**I79_004880, Pyruvate kinase in Cricetulus griseus**

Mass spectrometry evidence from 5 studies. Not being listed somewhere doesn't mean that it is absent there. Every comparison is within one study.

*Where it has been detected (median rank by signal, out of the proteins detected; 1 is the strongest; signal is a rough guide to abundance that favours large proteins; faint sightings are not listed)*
  CHO-K1 cells: #13 of 4400 (3 studies, 4 to 18)
  CHO-K1GS cells: #50 of 4700 (1 study)

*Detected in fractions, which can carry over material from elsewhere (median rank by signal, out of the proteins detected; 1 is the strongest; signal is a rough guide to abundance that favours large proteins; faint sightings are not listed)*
  CHO cells, culture medium: #4 of 1400 (1 study)
  CHO cells, subcellular fractions pooled: #14 of 4600 (1 study)